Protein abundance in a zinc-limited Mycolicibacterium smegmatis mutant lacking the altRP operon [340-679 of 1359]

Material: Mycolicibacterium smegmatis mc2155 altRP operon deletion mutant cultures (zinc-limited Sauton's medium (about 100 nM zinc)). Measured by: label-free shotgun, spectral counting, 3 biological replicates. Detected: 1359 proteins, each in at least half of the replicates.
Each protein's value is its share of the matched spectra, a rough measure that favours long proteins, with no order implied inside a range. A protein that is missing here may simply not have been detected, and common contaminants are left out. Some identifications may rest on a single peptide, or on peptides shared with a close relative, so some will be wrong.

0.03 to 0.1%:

| Gene or accession | Protein name |
| --- | --- |
| ahpD | Alkyl hydroperoxide reductase AhpD |
| apt | Adenine phosphoribosyltransferase |
| aroC | Chorismate synthase |
| aroG | Phospho-2-dehydro-3-deoxyheptonate aldolase AroG |
| atpF | ATP synthase subunit b |
| carD | RNA polymerase-binding transcription factor CarD |
| chdC | Coproheme decarboxylase |
| clpC1 | ATP-dependent Clp protease ATP-binding subunit ClpC1 |
| cspA | Probable cold shock protein A |
| dut | Deoxyuridine 5'-triphosphate nucleotidohydrolase |
| egtB | Hercynine oxygenase |
| fbiA | Phosphoenolpyruvate transferase |
| fbiD | Phosphoenolpyruvate guanylyltransferase |
| folD | Bifunctional protein FolD |
| guaB1 | GMP reductase |
| hisE | Phosphoribosyl-ATP pyrophosphatase |
| ilvC | Ketol-acid reductoisomerase (NADP(+)) |
| ilvE | Branched-chain-amino-acid aminotransferase |
| ino1 | Inositol-3-phosphate synthase |
| katG1 | Catalase-peroxidase 1 |
| katG2 | Catalase-peroxidase 2 |
| kgd | Multifunctional 2-oxoglutarate metabolism enzyme |
| kstR | HTH-type transcriptional repressor KstR |
| mabA | 3-oxoacyl-[acyl-carrier-protein] reductase MabA |
| mftD | Pre-mycofactocin synthase |
| mhpF | Acetaldehyde dehydrogenase 2 |
| MSMEG_0020 | Periplasmic binding protein |
| MSMEG_0033 | Serine/threonine protein phosphatase PstP |
| MSMEG_0035 | FHA domain protein |
| MSMEG_0052 | Uncharacterized protein |
| MSMEG_0084 | Phosphocarrier protein HPr |
| MSMEG_0117 | Hydrolase |
| MSMEG_0118 | Zinc finger CGNR domain-containing protein |
| MSMEG_0187 | Acetyltransferase |
| MSMEG_0215 | YhhW family protein |
| MSMEG_0221 | Secreted protein |
| MSMEG_0282 | Ethyl tert-butyl ether degradation protein EthD |
| MSMEG_0312 |  |
| MSMEG_0361 | beta-N-acetylhexosaminidase |
| MSMEG_0371 | MaoC like domain protein |
| MSMEG_0469 | Transcriptional regulatory protein PadR |
| MSMEG_0530 | Short chain dehydrogenase |
| MSMEG_0535 | GntR-family protein transcriptional regulator |
| MSMEG_0536 | Intracellular protease, PfpI family protein |
| MSMEG_0639 | Oligopeptide transport ATP-binding protein AppF |
| MSMEG_0703 | Mycothiol-dependent maleylpyruvate isomerase metal-binding domain-containing protein |
| MSMEG_0732 |  |
| MSMEG_0741 | Luciferase-like domain-containing protein |
| MSMEG_0758 | Peptidase M50 |
| MSMEG_0768 | Rhodanese domain-containing protein |
| MSMEG_0791 |  |
| MSMEG_0794 | SGNH hydrolase-type esterase domain-containing protein |
| MSMEG_0828 | Immunogenic protein MPT63 |
| MSMEG_0859 | Transcriptional regulator, TetR family protein |
| MSMEG_0863 | Short chain dehydrogenase |
| MSMEG_0877 | Dihydrodipicolinate synthase |
| MSMEG_0912 | 3-hydroxybutyryl-CoA dehydrogenase |
| MSMEG_0918 | Transcriptional regulator, XRE family protein |
| MSMEG_0923 | DUF2993 domain-containing protein |
| MSMEG_0943 |  |
| MSMEG_1001 | Acetyltransferase, gnat family protein, putative |
| MSMEG_1016 | Secreted protein |
| MSMEG_1046 | ABC-type molybdenum transport system, ATPase component |
| MSMEG_1053 | Pyrrolo-quinoline quinone repeat domain-containing protein |
| MSMEG_1063 | Uncharacterized protein |
| MSMEG_1076 | Acid stress chaperone HdeA |
| MSMEG_1077 | Cell entry (Mce) related family protein |
| MSMEG_1089 | Uncharacterized protein |
| MSMEG_1090 | Amidase |
| MSMEG_1114 | Short chain dehydrogenase |
| MSMEG_1157 | 3-oxoacyl-[acyl-carrier-protein] reductase MabA |
| MSMEG_1242 |  |
| MSMEG_1268 | Nudix hydrolase |
| MSMEG_1341 | MaoC family protein |
| MSMEG_1344 |  |
| MSMEG_1392 | Alcohol dehydrogenase, class IV |
| MSMEG_1393 | Threonine rich protein |
| MSMEG_1394 | Probable conserved transmembrane protein |
| MSMEG_1475 | Luciferase-like domain-containing protein |
| MSMEG_1517 | Spfh domain/band 7 family protein, putative |
| MSMEG_1529 | Cutinase |
| MSMEG_1635 | Nitroreductase family protein |
| MSMEG_1661 | D-alanyl-D-alanine carboxypeptidase |
| MSMEG_1735 | NAD(P)H dehydrogenase (quinone) |
| MSMEG_1809 | Sulfurtransferase |
| MSMEG_1820 |  |
| MSMEG_1822 | biotin--[biotin carboxyl-carrier protein] ligase |
| MSMEG_1890 |  |
| MSMEG_1891 | Abasic site processing protein |
| MSMEG_1913 |  |
| MSMEG_1917 | Biotinylated protein TB7.3 homolog |
| MSMEG_1927 | Cobyrinic Acid a,c-diamide synthase |
| MSMEG_1937 | Probable adenylyltransferase/sulfurtransferase MoeZ |
| MSMEG_1945 | Ion channel membrane protein |
| MSMEG_1947 | Glutaredoxin domain-containing protein |
| MSMEG_1951 | Conserved domain protein |
| MSMEG_1981 | Deazaflavin-dependent nitroreductase family protein |
| MSMEG_1999 | Uncharacterized protein |
| MSMEG_2033 | Oxidoreductase, zinc-binding dehydrogenase family protein |
| MSMEG_2064 | Two-component system response regulator |
| MSMEG_2089 |  |
| MSMEG_2136 |  |
| MSMEG_2177 | Fmnh2-utilizing oxygenase |
| MSMEG_2261 | DUF1641 domain-containing protein |
| MSMEG_2363 | Amino acid-binding ACT |
| MSMEG_2369 | LppZ protein |
| MSMEG_2372 |  |
| MSMEG_2379 |  |
| MSMEG_2381 | Peptidase S9 prolyl oligopeptidase catalytic domain-containing protein |
| MSMEG_2382 | 5-carboxymethyl-2-hydroxymuconate delta-isomerase |
| MSMEG_2388 |  |
| MSMEG_2400 |  |
| MSMEG_2407 | Aldo-keto reductase MSMEG_2407/MSMEI_2346 |
| MSMEG_2421 | OsmC-like protein |
| MSMEG_2476 | MarR family protein transcriptional regulatory protein |
| MSMEG_2511 | Siderophore utilization protein |
| MSMEG_2529 | Glyoxylate reductase |
| MSMEG_2628 |  |
| MSMEG_2648 | Sfp-type phosphopantetheinyl transferase |
| MSMEG_2661 | DUF306 domain-containing protein |
| MSMEG_2684 |  |
| MSMEG_2688 | Antibiotic biosynthesis monooxygenase domain protein |
| MSMEG_2744 | Thymidylate synthase |
| MSMEG_2746 | Conserved hypothetical alanine and leucine rich protein |
| MSMEG_2760 | Polyphosphate glucokinase |
| MSMEG_2786 | Hydrolase, alpha/beta fold family protein |
| MSMEG_2790 | Exported alanine and valine rich protein |
| MSMEG_2791 | Pyridoxamine 5'-phosphate oxidase family protein |
| MSMEG_2800 | NADPH-dependent fmn reductase |
| MSMEG_2839 | Transcriptional accessory protein |
| MSMEG_2919 | 2-dehydropantoate 2-reductase |
| MSMEG_2932 | HIT family protein hydrolase |
| MSMEG_2963 | Bacterial extracellular solute-binding protein, family protein 5 |
| MSMEG_2989 | LacI family protein transcriptional regulator |
| MSMEG_3021 | Replication-associated recombination protein A |
| MSMEG_3026 | Putative pre-16S rRNA nuclease |
| MSMEG_3046 |  |
| MSMEG_3058 | Lipoprotein |
| MSMEG_3072 |  |
| MSMEG_3073 |  |
| MSMEG_3076 |  |
| MSMEG_3080 | Putative gluconeogenesis factor |
| MSMEG_3086 |  |
| MSMEG_3127 | Conserved protein, DUF59 |
| MSMEG_3144 | Membrane protein |
| MSMEG_3173 | asparaginase |
| MSMEG_3209 |  |
| MSMEG_3214 | Restriction endonuclease |
| MSMEG_3220 |  |
| MSMEG_3221 |  |
| MSMEG_3253 | SalK |
| MSMEG_3278 | DUF385 domain-containing protein |
| MSMEG_3308 | Universal stress protein family protein, putative |
| MSMEG_3380 | Pyridoxamine 5'-phosphate oxidase-related, FMN-binding |
| MSMEG_3493 | Secreted protein |
| MSMEG_3494 | Secreted protein |
| MSMEG_3500 | Peroxide stress protein YaaA |
| MSMEG_3513 | Enhanced intracellular survival protein |
| MSMEG_3544 | Luciferase-like domain-containing protein |
| MSMEG_3545 | Chitin-binding protein |
| MSMEG_3583 | Monooxygenase |
| MSMEG_3594 | Anthranilate dioxygenase reductase |
| MSMEG_3595 | Uncharacterized protein |
| MSMEG_3621 |  |
| MSMEG_3626 |  |
| MSMEG_3630 | Transcriptional repressor, CopY family protein |
| MSMEG_3636 | Ferric iron-binding periplasmic protein of ABC transporter |
| MSMEG_3680 | PASTA domain-containing protein |
| MSMEG_3682 | SGNH hydrolase-type esterase domain-containing protein |
| MSMEG_3685 | Transmembrane protein |
| MSMEG_3733 | Glutathione peroxidase |
| MSMEG_3740 |  |
| MSMEG_3743 |  |
| MSMEG_3777 |  |
| MSMEG_3795 | Recombinase RecA |
| MSMEG_3804 | Phage shock protein A (IM30) |
| MSMEG_3819 | Uncharacterized protein |
| MSMEG_3855 | Lipoprotein |
| MSMEG_3863 | Pyridoxamine 5'-phosphate oxidase family protein |
| MSMEG_3880 | F420H(2)-dependent biliverdin reductase |
| MSMEG_3881 | Proline dipeptidase |
| MSMEG_3883 | 5'-3' exonuclease |
| MSMEG_3903 | Low molecular weight antigen MTB12 |
| MSMEG_3950 | Universal stress protein MSMEG_3950/MSMEI_3859 |
| MSMEG_3978 | Beta-lactamase |
| MSMEG_4190 | 3'(2'),5-bisphosphonucleoside 3'(2')-phosphohydrolase |
| MSMEG_4193 | Phosphoglycerate mutase family protein |
| MSMEG_4196 | LppL protein |
| MSMEG_4220 | Pyridoxal phosphate homeostasis protein |
| MSMEG_4232 |  |
| MSMEG_4251 | Cyclase/dehydrase |
| MSMEG_4273 | Integral membrane protein |
| MSMEG_4278 |  |
| MSMEG_4287 | Integral membrane protein |
| MSMEG_4313 | Glyoxalase/bleomycin resistance protein/dioxygenase |
| MSMEG_4321 | DUF3052 domain-containing protein |
| MSMEG_4401 | Phosphonoacetaldehyde hydrolase |
| MSMEG_4465 | Cutinase |
| MSMEG_4471 | MarR-family protein transcriptional regulator |
| MSMEG_4485 |  |
| MSMEG_4504 |  |
| MSMEG_4527 | assimilatory sulfite reductase (ferredoxin) |
| MSMEG_4553 | GAF domain, putative |
| MSMEG_4563 | Puromycin N-acetyltransferase |
| MSMEG_4579 | Phosphoglycerate mutase family protein |
| MSMEG_4631 | DUF937 domain-containing protein |
| MSMEG_4645 |  |
| MSMEG_4658 | Sugar ABC transporter substrate-binding protein |
| MSMEG_4672 |  |
| MSMEG_4693 | Uncharacterized protein |
| MSMEG_4745 | ErfK/YbiS/YcfS/YnhG family protein |
| MSMEG_4899 |  |
| MSMEG_4908 | Endo-type 6-aminohexanoate oligomer hydrolase |
| MSMEG_4948 | L-threonylcarbamoyladenylate synthase |
| MSMEG_4954 |  |
| MSMEG_4967 | Luciferase-like domain-containing protein |
| MSMEG_4976 | Isochorismatase hydrolase |
| MSMEG_4979 |  |
| MSMEG_5004 | Nuclease SbcCD subunit D |
| MSMEG_5006 | Phosphohistidine phosphatase |
| MSMEG_5030 | Deazaflavin-dependent nitroreductase family protein |
| MSMEG_5048 | EcsC protein family protein |
| MSMEG_5058 | Trehalose import ATP-binding protein SugC |
| MSMEG_5073 | Putative O-methyltransferase MSMEG_5073/MSMEI_4947 |
| MSMEG_5089 | Uncharacterized protein |
| MSMEG_5119 |  |
| MSMEG_5122 | Ferredoxin |
| MSMEG_5136 | Helix-turn-helix motif |
| MSMEG_5156 | Base excision DNA repair protein, HhH-GPD family protein |
| MSMEG_5191 | Siderophore binding protein |
| MSMEG_5225 | Lipid droplet-associated protein |
| MSMEG_5239 |  |
| MSMEG_5244 | Two component transcriptional regulatory protein devr |
| MSMEG_5245 | Universal stress protein family protein |
| MSMEG_5258 | Steroid delta-isomerase |
| MSMEG_5342 | DUF8129 domain-containing protein |
| MSMEG_5448 |  |
| MSMEG_5452 | DUF5642 domain-containing protein |
| MSMEG_5471 |  |
| MSMEG_5484 | Uncharacterized protein |
| MSMEG_5485 | Molybdopterin biosynthesis protein |
| MSMEG_5536 | Intracellular chorismate mutase |
| MSMEG_5545 | Formamidopyrimidine-DNA glycosylase |
| MSMEG_5558 | PASTA domain-containing protein |
| MSMEG_5639 | Enoyl-CoA hydratase |
| MSMEG_5664 | Peptidyl-prolyl cis-trans isomerase |
| MSMEG_5685 | DNA-binding protein |
| MSMEG_5707 | Cupin domain protein |
| MSMEG_5717 | Pyridoxamine 5'-phosphate oxidase family protein |
| MSMEG_5727 |  |
| MSMEG_5770 | Uncharacterized protein |
| MSMEG_5792 | Peroxynitrite isomerase 2 |
| MSMEG_5796 | Glycine cleavage T-protein (Aminomethyl transferase) |
| MSMEG_5817 | Bacterial SCP orthologue domain-containing protein |
| MSMEG_5852 |  |
| MSMEG_5871 | HIT family protein |
| MSMEG_5873 | Uncharacterized protein |
| MSMEG_5878 | Cutinase |
| MSMEG_5884 | 3-hydroxyisobutyrate dehydrogenase family protein |
| MSMEG_5898 | Virulence factor Mce family protein |
| MSMEG_5943 | Peroxisomal multifunctional enzyme type 2 |
| MSMEG_6043 |  |
| MSMEG_6070 |  |
| MSMEG_6073 | Uncharacterized tRNA/rRNA methyltransferase MSMEG_6073/MSMEI_5913 |
| MSMEG_6078 | LpqE protein |
| MSMEG_6104 |  |
| MSMEG_6114 |  |
| MSMEG_6127 | Anti-sigma factor antagonist |
| MSMEG_6129 | Histidine kinase/HSP90-like ATPase domain-containing protein |
| MSMEG_6142 | UDP-glucose 4-epimerase |
| MSMEG_6180 | Secreted protein |
| MSMEG_6185 | NTP pyrophosphohydrolase |
| MSMEG_6202 | Secreted protein |
| MSMEG_6214 | GatB/Yqey domain protein |
| MSMEG_6215 | SIMPL domain-containing protein |
| MSMEG_6257 | Aspartokinase |
| MSMEG_6277 |  |
| MSMEG_6352 | DUF4334 domain-containing protein |
| MSMEG_6353 | Delta3,5-delta2,4-dienoyl-CoA isomerase |
| MSMEG_6354 | Serine esterase, cutinase family protein |
| MSMEG_6394 | Carboxylesterase Culp6 homolog |
| MSMEG_6407 | Cof-like hydrolase |
| MSMEG_6414 | Septum formation-related domain-containing protein |
| MSMEG_6434 | Uncharacterized protein |
| MSMEG_6452 | [NADP+] succinate-semialdehyde dehydrogenase |
| MSMEG_6477 |  |
| MSMEG_6485 | ATP binding protein |
| MSMEG_6498 | PASTA domain-containing protein |
| MSMEG_6502 | EfeO-type cupredoxin-like domain-containing protein |
| MSMEG_6524 | ABC Polyamine/Opine/Phosphonate transporter, periplasmic ligand binding protein |
| MSMEG_6565 | N-acetyltransferase domain-containing protein |
| MSMEG_6583 | Acyl-CoA:diacylglycerol acyltransferase |
| MSMEG_6595 | Secreted protein |
| MSMEG_6725 | ABC transporter, ATP-binding protein |
| MSMEG_6906 | Hydrolase |
| MSMEG_6919 | Proline-rich 28 kDa antigen |
| MSMEG_6933 |  |
| mycP1 | Mycosin-1 |
| pknB | Serine/threonine-protein kinase PknB |
| pnp | Polyribonucleotide nucleotidyltransferase |
| ponA1 | Penicillin-binding protein 1A |
| prcB | Proteasome subunit beta |
| purA | Adenylosuccinate synthetase |
| pyrG | CTP synthase |
| pyrH | Uridylate kinase |
| rmlD | dTDP-4-dehydrorhamnose reductase |
| rnc | Ribonuclease 3 |
| rph | Ribonuclease PH |
| rplT | Large ribosomal subunit protein bL20 |
| rpmG1 | Large ribosomal subunit protein bL33A |
| rpmI | Large ribosomal subunit protein bL35 |
| rpmJ | Large ribosomal subunit protein bL36 |
| rpoZ | DNA-directed RNA polymerase subunit omega |
| rpsL | Small ribosomal subunit protein uS12 |
| rpsO | Small ribosomal subunit protein uS15 |
| rpsR2 | Small ribosomal subunit protein bS18B |
| rpsZ | Small ribosomal subunit protein uS14B |
| rraA | Putative 4-hydroxy-4-methyl-2-oxoglutarate aldolase |
| ruvA | Holliday junction branch migration complex subunit RuvA |
| ruvB | Holliday junction branch migration complex subunit RuvB |
| secA1 | Protein translocase subunit SecA 1 |
| sodA | Superoxide dismutase [Mn] |
| tatA | Sec-independent protein translocase protein TatA |
| thiE | Thiamine-phosphate synthase |
| xypA | Xylitol-binding protein |

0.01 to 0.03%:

| Id | Protein |
| --- | --- |
| MSMEG_0242 | Haemophore haem-binding domain-containing protein |
| MSMEG_0713 | Transcriptional regulator, MerR family protein |
| MSMEG_0948 | UPF0336 protein MSMEG_0948 |
| MSMEG_0987 | Transmembrane protein |
| MSMEG_2528 | Glycerate kinase |
| MSMEG_2611 | Pyridine nucleotide-disulphide oxidoreductase family protein |
| MSMEG_3033 |  |
| MSMEG_3479 |  |
| MSMEG_3632 |  |
| MSMEG_3839 |  |
| MSMEG_4328 | 3-oxoacyl-[acyl-carrier-protein] synthase 2 |
| MSMEG_5504 | Conserved secreted protein |
| MSMEG_5672 |  |
| MSMEG_6411 | Uncharacterized protein |
| MSMEG_6802 | ABC transporter ATP-binding protein |